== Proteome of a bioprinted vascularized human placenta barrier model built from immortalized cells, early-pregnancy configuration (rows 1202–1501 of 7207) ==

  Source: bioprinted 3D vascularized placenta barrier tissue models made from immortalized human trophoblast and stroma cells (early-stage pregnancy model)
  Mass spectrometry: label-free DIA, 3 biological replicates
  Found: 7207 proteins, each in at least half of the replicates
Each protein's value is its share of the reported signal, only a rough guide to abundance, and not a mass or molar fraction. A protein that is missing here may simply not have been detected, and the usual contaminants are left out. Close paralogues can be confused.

Rank	Gene	Accession	Protein	Share (%)
1202	HP1BP3	Q5SSJ5	Heterochromatin protein 1-binding protein 3	0.013
1203	RPL35A	P18077	Large ribosomal subunit protein eL33	0.013
1204	LASP1	Q14847	LIM and SH3 domain protein 1	0.013
1205	EFHD2	Q96C19	EF-hand domain-containing protein D2	0.013
1206	PFKM	P08237	ATP-dependent 6-phosphofructokinase, muscle type	0.013
1207	FADS2	O95864	Acyl-CoA 6-desaturase	0.013
1208	ADSL	P30566	Adenylosuccinate lyase	0.013
1209	RPL23A	P62750	Large ribosomal subunit protein uL23	0.013
1210	H6PD	O95479	GDH/6PGL endoplasmic bifunctional protein	0.013
1211	USP15	Q9Y4E8	Ubiquitin carboxyl-terminal hydrolase 15	0.013
1212	TK1	P04183	Thymidine kinase, cytosolic	0.013
1213	PDCD6	O75340	Programmed cell death protein 6	0.013
1214	CHD1	O14646	Chromodomain-helicase-DNA-binding protein 1	0.013
1215	HERC4	Q5GLZ8	Probable E3 ubiquitin-protein ligase HERC4	0.013
1216	CTNNBL1	Q8WYA6	Beta-catenin-like protein 1	0.013
1217	LGALS3BP	Q08380	Galectin-3-binding protein	0.013
1218	MYBBP1A	Q9BQG0	Myb-binding protein 1A	0.013
1219	BLVRA	P53004	Biliverdin reductase A	0.013
1220	EPB41L3	Q9Y2J2	Band 4.1-like protein 3	0.013
1221	VAT1L	Q9HCJ6	Synaptic vesicle membrane protein VAT-1 homolog-like	0.013
1222	DOCK4	Q8N1I0	Dedicator of cytokinesis protein 4	0.013
1223	RIC8A	Q9NPQ8	Chaperone Ric-8A	0.013
1224	EXOSC10	Q01780	Exosome complex component 10	0.013
1225	SEC63	Q9UGP8	Translocation protein SEC63 homolog	0.013
1226	EPS8L2	Q9H6S3	Epidermal growth factor receptor kinase substrate 8-like protein 2	0.013
1227	PALS1	Q8N3R9	Protein PALS1	0.013
1228	RFC4	P35249	Replication factor C subunit 4	0.013
1229	SEC23IP	Q9Y6Y8	SEC23-interacting protein	0.013
1230	PSME3	P61289	Proteasome activator complex subunit 3	0.013
1231	NAGA	P17050	Alpha-N-acetylgalactosaminidase	0.013
1232	PSMA2	P25787	Proteasome subunit alpha type-2	0.013
1233	CAVIN2	O95810	Caveolae-associated protein 2	0.013
1234	HINT1	P49773	Adenosine 5'-monophosphoramidase HINT1	0.013
1235	SYNE2	Q8WXH0	Nesprin-2	0.013
1236	AGK	Q53H12	Acylglycerol kinase, mitochondrial	0.013
1237	SNRPB	P14678	Small nuclear ribonucleoprotein-associated proteins B and B'	0.013
1238	DDX3X	O00571	ATP-dependent RNA helicase DDX3X	0.013
1239	PGLS	O95336	6-phosphogluconolactonase	0.013
1240	DIS3	Q9Y2L1	Exosome complex exonuclease RRP44	0.013
1241	POSTN	Q15063	Periostin	0.013
1242	CD47	Q08722	Leukocyte surface antigen CD47	0.013
1243	FXR1	P51114	RNA-binding protein FXR1	0.013
1244	ZC3HAV1	Q7Z2W4	Zinc finger CCCH-type antiviral protein 1	0.013
1245	MYL12B	O14950	Myosin regulatory light chain 12B	0.013
1246	ARFGAP1	Q8N6T3	ADP-ribosylation factor GTPase-activating protein 1	0.013
1247	BCAT2	O15382	Branched-chain-amino-acid aminotransferase, mitochondrial	0.013
1248	PKN2	Q16513	Serine/threonine-protein kinase N2	0.013
1249	DPP9	Q86TI2	Dipeptidyl peptidase 9	0.013
1250	UBE2O	Q9C0C9	(E3-independent) E2 ubiquitin-conjugating enzyme	0.013
1251	UFD1	Q92890	Ubiquitin recognition factor in ER-associated degradation protein 1	0.013
1252	CAPG	P40121	Macrophage-capping protein	0.013
1253	RRAS	P10301	Ras-related protein R-Ras	0.013
1254	COPS3	Q9UNS2	COP9 signalosome complex subunit 3	0.013
1255	RSL1D1	O76021	Ribosomal L1 domain-containing protein 1	0.013
1256	NAT10	Q9H0A0	RNA cytidine acetyltransferase	0.013
1257	POLD1	P28340	DNA polymerase delta catalytic subunit	0.013
1258	PFN2	P35080	Profilin-2	0.012
1259	STXBP1	P61764	Syntaxin-binding protein 1	0.012
1260	PIGS	Q96S52	GPI-anchor transamidase component PIGS	0.012
1261	SCYL1	Q96KG9	N-terminal kinase-like protein	0.012
1262	USP24	Q9UPU5	Ubiquitin carboxyl-terminal hydrolase 24	0.012
1263	PPP1CB	P62140	Serine/threonine-protein phosphatase PP1-beta catalytic subunit	0.012
1264	PEPD	P12955	Xaa-Pro dipeptidase	0.012
1265	RAD23B	P54727	UV excision repair protein RAD23 homolog B	0.012
1266	RPL34	P49207	Large ribosomal subunit protein eL34	0.012
1267	GTF3C4	Q9UKN8	General transcription factor 3C polypeptide 4	0.012
1268	XRN1	Q8IZH2	5'-3' exoribonuclease 1	0.012
1269	PDXK	O00764	Pyridoxal kinase	0.012
1270	FDFT1	P37268	Squalene synthase	0.012
1271	COG7	P83436	Conserved oligomeric Golgi complex subunit 7	0.012
1272	PTPN11	Q06124	Tyrosine-protein phosphatase non-receptor type 11	0.012
1273	STK10	O94804	Serine/threonine-protein kinase 10	0.012
1274	RAB1B	Q9H0U4	Ras-related protein Rab-1B	0.012
1275	AP2A2	O94973	AP-2 complex subunit alpha-2	0.012
1276	PPP1R7	Q15435	Protein phosphatase 1 regulatory subunit 7	0.012
1277	GLDC	P23378	Glycine dehydrogenase (decarboxylating), mitochondrial	0.012
1278	TRIP10	Q15642	Cdc42-interacting protein 4	0.012
1279	EXOC5	O00471	Exocyst complex component 5	0.012
1280	TBCD	Q9BTW9	Tubulin-specific chaperone D	0.012
1281	RBBP4	Q09028	Histone-binding protein RBBP4	0.012
1282	FAM3C	Q92520	Protein FAM3C	0.012
1283	TGFBI	Q15582	Transforming growth factor-beta-induced protein ig-h3	0.012
1284	RBM12	Q9NTZ6	RNA-binding protein 12	0.012
1285	ISG15	P05161	Ubiquitin-like protein ISG15	0.012
1286	GSPT1	P15170	Eukaryotic peptide chain release factor GTP-binding subunit ERF3A	0.012
1287	PSME2	Q9UL46	Proteasome activator complex subunit 2	0.012
1288	ARID3A	Q99856	AT-rich interactive domain-containing protein 3A	0.012
1289	NID2	Q14112	Nidogen-2	0.012
1290	CUL5	Q93034	Cullin-5	0.012
1291	MTA2	O94776	Metastasis-associated protein MTA2	0.012
1292	PFKFB4	Q16877	6-phosphofructo-2-kinase/fructose-2,6-bisphosphatase 4	0.012
1293	TIMP1	P01033	Metalloproteinase inhibitor 1	0.012
1294	CTSA	P10619	Lysosomal protective protein	0.012
1295	U2SURP	O15042	U2 snRNP-associated SURP motif-containing protein	0.012
1296	SPTLC1	O15269	Serine palmitoyltransferase 1	0.012
1297	MAP2K1	Q02750	Dual specificity mitogen-activated protein kinase kinase 1	0.012
1298	CNP	P09543	2',3'-cyclic-nucleotide 3'-phosphodiesterase	0.012
1299	RPL35	P42766	Large ribosomal subunit protein uL29	0.012
1300	CD81	P60033	CD81 antigen	0.012
1301	AP1M1	Q9BXS5	AP-1 complex subunit mu-1	0.012
1302	ACIN1	Q9UKV3	Apoptotic chromatin condensation inducer in the nucleus	0.012
1303	RANBP2	P49792	E3 SUMO-protein ligase RanBP2	0.012
1304	TMEM205	Q6UW68	Transmembrane protein 205	0.012
1305	MAP2K7	O14733	Dual specificity mitogen-activated protein kinase kinase 7	0.012
1306	RAD21	O60216	Double-strand-break repair protein rad21 homolog	0.012
1307	IPO4	Q8TEX9	Importin-4	0.012
1308	OGA	O60502	Protein O-GlcNAcase	0.012
1309	RHOC	P08134	Rho-related GTP-binding protein RhoC	0.012
1310	CASP4	P49662	Caspase-4	0.012
1311	KPNA4	O00629	Importin subunit alpha-3	0.012
1312	TOMM22	Q9NS69	Mitochondrial import receptor subunit TOM22 homolog	0.012
1313	FBL	P22087	rRNA 2'-O-methyltransferase fibrillarin	0.012
1314	GRHPR	Q9UBQ7	Glyoxylate reductase/hydroxypyruvate reductase	0.012
1315	RHPN2	Q8IUC4	Rhophilin-2	0.012
1316	EIF4E	P06730	Eukaryotic translation initiation factor 4E	0.012
1317	COL1A2	P08123	Collagen alpha-2(I) chain	0.012
1318	USP10	Q14694	Ubiquitin carboxyl-terminal hydrolase 10	0.012
1319	THOC5	Q13769	THO complex subunit 5	0.011
1320	COPS5	Q92905	COP9 signalosome complex subunit 5	0.011
1321	ANP32E	Q9BTT0	Acidic leucine-rich nuclear phosphoprotein 32 family member E	0.011
1322	CUL1	Q13616	Cullin-1	0.011
1323	SEC23B	Q15437	Protein transport protein Sec23B	0.011
1324	SRGAP2	O75044	SLIT-ROBO Rho GTPase-activating protein 2	0.011
1325	LAMP2	P13473	Lysosome-associated membrane glycoprotein 2	0.011
1326	PLCB3	Q01970	1-phosphatidylinositol 4,5-bisphosphate phosphodiesterase beta-3	0.011
1327	NUDT21	O43809	Cleavage and polyadenylation specificity factor subunit 5	0.011
1328	BAX	Q07812	Apoptosis regulator BAX	0.011
1329	ARL6IP1	Q15041	ADP-ribosylation factor-like protein 6-interacting protein 1	0.011
1330	CPT2	P23786	Carnitine O-palmitoyltransferase 2, mitochondrial	0.011
1331	DCXR	Q7Z4W1	L-xylulose reductase	0.011
1332	RDH11	Q8TC12	Retinol dehydrogenase 11	0.011
1333	ANKS1A	Q92625	Ankyrin repeat and SAM domain-containing protein 1A	0.011
1334	CDC5L	Q99459	Cell division cycle 5-like protein	0.011
1335	ETHE1	O95571	Persulfide dioxygenase ETHE1, mitochondrial	0.011
1336	CYB5A	P00167	Cytochrome b5	0.011
1337	BPNT2	Q9NX62	Golgi-resident adenosine 3',5'-bisphosphate 3'-phosphatase	0.011
1338	VAPB	O95292	Vesicle-associated membrane protein-associated protein B/C	0.011
1339	LUC7L2	Q9Y383	Putative RNA-binding protein Luc7-like 2	0.011
1340	ARHGAP17	Q68EM7	Rho GTPase-activating protein 17	0.011
1341	GALNT7	Q86SF2	N-acetylgalactosaminyltransferase 7	0.011
1342	PLXND1	Q9Y4D7	Plexin-D1	0.011
1343	PICALM	Q13492	Phosphatidylinositol-binding clathrin assembly protein	0.011
1344	FKBP1A	P62942	Peptidyl-prolyl cis-trans isomerase FKBP1A	0.011
1345	SF3A1	Q15459	Splicing factor 3A subunit 1	0.011
1346	TUBAL3	A6NHL2	Tubulin alpha chain-like 3	0.011
1347	CDK5RAP3	Q96JB5	CDK5 regulatory subunit-associated protein 3	0.011
1348	MICU2	Q8IYU8	Calcium uptake protein 2, mitochondrial	0.011
1349	SUPT5H	O00267	Transcription elongation factor SPT5	0.011
1350	SEC61B	P60468	Protein transport protein Sec61 subunit beta	0.011
1351	CNN3	Q15417	Calponin-3	0.011
1352	MRI1	Q9BV20	Methylthioribose-1-phosphate isomerase	0.011
1353	DNAJB11	Q9UBS4	DnaJ homolog subfamily B member 11	0.011
1354	QPRT	Q15274	Nicotinate-nucleotide pyrophosphorylase [carboxylating]	0.011
1355	TMEM70	Q9BUB7	Transmembrane protein 70, mitochondrial	0.011
1356	UBE2N	P61088	Ubiquitin-conjugating enzyme E2 N	0.011
1357	YKT6	O15498	Synaptobrevin homolog YKT6	0.011
1358	SUMO1	P63165	Small ubiquitin-related modifier 1	0.011
1359	UCHL5	Q9Y5K5	Ubiquitin carboxyl-terminal hydrolase isozyme L5	0.011
1360	ACBD3	Q9H3P7	Golgi resident protein GCP60	0.011
1361	CPSF6	Q16630	Cleavage and polyadenylation specificity factor subunit 6	0.011
1362	GOT1	P17174	Aspartate aminotransferase, cytoplasmic	0.011
1363	HMOX2	P30519	Heme oxygenase 2	0.011
1364	DNAJC3	Q13217	DnaJ homolog subfamily C member 3	0.011
1365	MTOR	P42345	Serine/threonine-protein kinase mTOR	0.011
1366	TXNDC17	Q9BRA2	Thioredoxin domain-containing protein 17	0.011
1367	NUP210	Q8TEM1	Nuclear pore membrane glycoprotein 210	0.011
1368	CCN1	O00622	CCN family member 1	0.011
1369	KIF11	P52732	Kinesin-like protein KIF11	0.011
1370	ABCD3	P28288	ATP-binding cassette sub-family D member 3	0.011
1371	DNAJC10	Q8IXB1	DnaJ homolog subfamily C member 10	0.011
1372	TJP1	Q07157	Tight junction protein 1	0.011
1373	GPX1	P07203	Glutathione peroxidase 1	0.011
1374	STX7	O15400	Syntaxin-7	0.011
1375	DPP4	P27487	Dipeptidyl peptidase 4	0.011
1376	SH3BGRL3	Q9H299	SH3 domain-binding glutamic acid-rich-like protein 3	0.011
1377	ADPGK	Q9BRR6	ADP-dependent glucokinase	0.011
1378	PPME1	Q9Y570	Protein phosphatase methylesterase 1	0.011
1379	FHL2	Q14192	Four and a half LIM domains protein 2	0.011
1380	TIMM50	Q3ZCQ8	Mitochondrial import inner membrane translocase subunit TIM50	0.011
1381	MX1	P20591	Interferon-induced GTP-binding protein Mx1	0.011
1382	NUP107	P57740	Nuclear pore complex protein Nup107	0.011
1383	VASP	P50552	Vasodilator-stimulated phosphoprotein	0.011
1384	ACSL4	O60488	Long-chain-fatty-acid--CoA ligase 4	0.011
1385	ISYNA1	Q9NPH2	Inositol-3-phosphate synthase 1	0.011
1386	MAN2B1	O00754	Lysosomal alpha-mannosidase	0.011
1387	PTK2	Q05397	Focal adhesion kinase 1	0.011
1388	EPHX1	P07099	Epoxide hydrolase 1	0.011
1389	RAB1A	P62820	Ras-related protein Rab-1A	0.011
1390	EXOC2	Q96KP1	Exocyst complex component 2	0.011
1391	MRTO4	Q9UKD2	mRNA turnover protein 4 homolog	0.011
1392	MEAK7	Q6P9B6	MTOR-associated protein MEAK7	0.011
1393	FNDC3B	Q53EP0	Fibronectin type III domain-containing protein 3B	0.011
1394	ERAP2	Q6P179	Endoplasmic reticulum aminopeptidase 2	0.011
1395	CMPK1	P30085	UMP-CMP kinase	0.011
1396	ARF5	P84085	ADP-ribosylation factor 5	0.011
1397	LBR	Q14739	Delta(14)-sterol reductase LBR	0.011
1398	PPA2	Q9H2U2	Inorganic pyrophosphatase 2, mitochondrial	0.011
1399	SUCLA2	Q9P2R7	Succinate--CoA ligase [ADP-forming] subunit beta, mitochondrial	0.011
1400	EFL1	Q7Z2Z2	Elongation factor-like GTPase 1	0.011
1401	POFUT1	Q9H488	GDP-fucose protein O-fucosyltransferase 1	0.011
1402	DDX49	Q9Y6V7	Probable ATP-dependent RNA helicase DDX49	0.011
1403	BIRC6	Q9NR09	Dual E2 ubiquitin-conjugating enzyme/E3 ubiquitin-protein ligase BIRC6	0.011
1404	SUCLG2	Q96I99	Succinate--CoA ligase [GDP-forming] subunit beta, mitochondrial	0.01
1405	SNRPE	P62304	Small nuclear ribonucleoprotein E	0.01
1406	ARMT1	Q9H993	Damage-control phosphatase ARMT1	0.01
1407	RHOA	P61586	Transforming protein RhoA	0.01
1408	ALDH1A1	P00352	Aldehyde dehydrogenase 1A1	0.01
1409	TPD52L2	O43399	Tumor protein D54	0.01
1410	ENOPH1	Q9UHY7	Enolase-phosphatase E1	0.01
1411	SH3BP1	Q9Y3L3	SH3 domain-binding protein 1	0.01
1412	HNRNPA0	Q13151	Heterogeneous nuclear ribonucleoprotein A0	0.01
1413	NUDT5	Q9UKK9	ADP-sugar pyrophosphatase	0.01
1414	FTO	Q9C0B1	Alpha-ketoglutarate-dependent dioxygenase FTO	0.01
1415	MMP14	P50281	Matrix metalloproteinase-14	0.01
1416	SEC62	Q99442	Translocation protein SEC62	0.01
1417	AK1	P00568	Adenylate kinase isoenzyme 1	0.01
1418	MCCC2	Q9HCC0	Methylcrotonoyl-CoA carboxylase beta chain, mitochondrial	0.01
1419	PDE12	Q6L8Q7	2',5'-phosphodiesterase 12	0.01
1420	GFUS	Q13630	GDP-L-fucose synthase	0.01
1421	TMEM33	P57088	Transmembrane protein 33	0.01
1422	SH3PXD2B	A1X283	SH3 and PX domain-containing protein 2B	0.01
1423	RALB	P11234	Ras-related protein Ral-B	0.01
1424	WDR11	Q9BZH6	WD repeat-containing protein 11	0.01
1425	CHORDC1	Q9UHD1	Cysteine and histidine-rich domain-containing protein 1	0.01
1426	SEPTIN8	Q92599	Septin-8	0.01
1427	PSMA3	P25788	Proteasome subunit alpha type-3	0.01
1428	ACADSB	P45954	Short/branched chain specific acyl-CoA dehydrogenase, mitochondrial	0.01
1429	ELOC	Q15369	Elongin-C	0.01
1430	SLC30A1	Q9Y6M5	Proton-coupled zinc antiporter SLC30A1	0.01
1431	COBLL1	Q53SF7	Cordon-bleu protein-like 1	0.01
1432	XRN2	Q9H0D6	5'-3' exoribonuclease 2	0.01
1433	RSU1	Q15404	Ras suppressor protein 1	0.01
1434	SHTN1	A0MZ66	Shootin-1	0.01
1435	PGP	A6NDG6	Glycerol-3-phosphate phosphatase	0.01
1436	DPP7	Q9UHL4	Dipeptidyl peptidase 2	0.01
1437	SPCS2	Q15005	Signal peptidase complex subunit 2	0.01
1438	PMM2	O15305	Phosphomannomutase 2	0.01
1439	FAM162A	Q96A26	Protein FAM162A	0.01
1440	P3H3	Q8IVL6	Prolyl 3-hydroxylase 3	0.01
1441	CUL3	Q13618	Cullin-3	0.01
1442	UBE2M	P61081	NEDD8-conjugating enzyme Ubc12	0.01
1443	ADPRS	Q9NX46	ADP-ribosylhydrolase ARH3	0.01
1444	CSTB	P04080	Cystatin-B	0.01
1445	NDUFA9	Q16795	NADH dehydrogenase [ubiquinone] 1 alpha subcomplex subunit 9, mitochondrial	0.01
1446	KLC1	Q07866	Kinesin light chain 1	0.01
1447	ACTA1	P68133	Actin, alpha skeletal muscle	0.01
1448	RPL36	Q9Y3U8	Large ribosomal subunit protein eL36	0.01
1449	TMEM165	Q9HC07	Putative divalent cation/proton antiporter TMEM165	0.01
1450	ADAM9	Q13443	Disintegrin and metalloproteinase domain-containing protein 9	0.01
1451	QNG1	Q5T6V5	Queuosine 5'-phosphate N-glycosylase/hydrolase	0.01
1452	HAT1	O14929	Histone acetyltransferase type B catalytic subunit	0.0099
1453	CTR9	Q6PD62	RNA polymerase-associated protein CTR9 homolog	0.0099
1454	ABRAXAS2	Q15018	BRISC complex subunit Abraxas 2	0.0099
1455	SF3A3	Q12874	Splicing factor 3A subunit 3	0.0099
1456	RPS6KA3	P51812	Ribosomal protein S6 kinase alpha-3	0.0099
1457	STMN1	P16949	Stathmin	0.0099
1458	CLIC3	O95833	Chloride intracellular channel protein 3	0.0099
1459	PSMB1	P20618	Proteasome subunit beta type-1	0.0099
1460	WASHC5	Q12768	WASH complex subunit 5	0.0098
1461	TYMP	P19971	Thymidine phosphorylase	0.0098
1462	NT5DC1	Q5TFE4	5'-nucleotidase domain-containing protein 1	0.0098
1463	CAB39	Q9Y376	Calcium-binding protein 39	0.0098
1464	EIF2B4	Q9UI10	Translation initiation factor eIF2B subunit delta	0.0098
1465	KIFBP	Q96EK5	KIF-binding protein	0.0098
1466	RAP1B	P61224	Ras-related protein Rap-1b	0.0098
1467	PROCR	Q9UNN8	Endothelial protein C receptor	0.0098
1468	RAB6A	P20340	Ras-related protein Rab-6A	0.0098
1469	SUCLG1	P53597	Succinate--CoA ligase [ADP/GDP-forming] subunit alpha, mitochondrial	0.0097
1470	WEE1	P30291	Wee1-like protein kinase	0.0097
1471	CCN2	P29279	CCN family member 2	0.0097
1472	MFSD10	Q14728	Major facilitator superfamily domain-containing protein 10	0.0097
1473	UBLCP1	Q8WVY7	Ubiquitin-like domain-containing CTD phosphatase 1	0.0097
1474	SCP2	P22307	Sterol carrier protein 2	0.0097
1475	ACP2	P11117	Lysosomal acid phosphatase	0.0097
1476	ARHGAP18	Q8N392	Rho GTPase-activating protein 18	0.0097
1477	PSMD4	P55036	26S proteasome non-ATPase regulatory subunit 4	0.0097
1478	CRTAP	O75718	Cartilage-associated protein	0.0097
1479	IVD	P26440	Isovaleryl-CoA dehydrogenase, mitochondrial	0.0097
1480	CISD2	Q8N5K1	CDGSH iron-sulfur domain-containing protein 2	0.0097
1481	DAG1	Q14118	Dystroglycan 1	0.0097
1482	HNRNPH1	P31943	Heterogeneous nuclear ribonucleoprotein H	0.0097
1483	ZW10	O43264	Centromere/kinetochore protein zw10 homolog	0.0096
1484	XPO7	Q9UIA9	Exportin-7	0.0096
1485	TBC1D15	Q8TC07	TBC1 domain family member 15	0.0096
1486	NIF3L1	Q9GZT8	NIF3-like protein 1	0.0096
1487	FHL1	Q13642	Four and a half LIM domains protein 1	0.0096
1488	MYO1D	O94832	Unconventional myosin-Id	0.0096
1489	MTAP	Q13126	S-methyl-5'-thioadenosine phosphorylase	0.0096
1490	CALD1	Q05682	Caldesmon	0.0096
1491	ACADM	P11310	Medium-chain specific acyl-CoA dehydrogenase, mitochondrial	0.0096
1492	MRE11	P49959	Double-strand break repair protein MRE11	0.0095
1493	HLA-B	P01889	HLA class I histocompatibility antigen, B alpha chain	0.0095
1494	TRIP13	Q15645	Pachytene checkpoint protein 2 homolog	0.0095
1495	COPS6	Q7L5N1	COP9 signalosome complex subunit 6	0.0095
1496	LGALS3	P17931	Galectin-3	0.0095
1497	APPL1	Q9UKG1	DCC-interacting protein 13-alpha	0.0095
1498	FAM50A	Q14320	Protein FAM50A	0.0095
1499	IMPA1	P29218	Inositol monophosphatase 1	0.0095
1500	SMU1	Q2TAY7	WD40 repeat-containing protein SMU1	0.0095
1501	EDC4	Q6P2E9	Enhancer of mRNA-decapping protein 4	0.0094